Macaca fascicularis Neudesin neurotrophic factor (NENF)

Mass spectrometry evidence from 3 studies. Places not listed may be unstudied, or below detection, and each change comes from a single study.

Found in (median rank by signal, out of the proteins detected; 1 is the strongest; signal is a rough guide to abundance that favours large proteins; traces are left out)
liver	#1800 of 4300 (1 study)
cerebral cortex	#2800 of 5300 (1 study)
spinal cord	#3400 of 5200 (1 study)

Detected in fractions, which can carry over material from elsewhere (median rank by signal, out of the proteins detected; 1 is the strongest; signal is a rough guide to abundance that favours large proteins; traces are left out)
cerebral cortex, synaptosomes	#1300 of 7900 (1 study)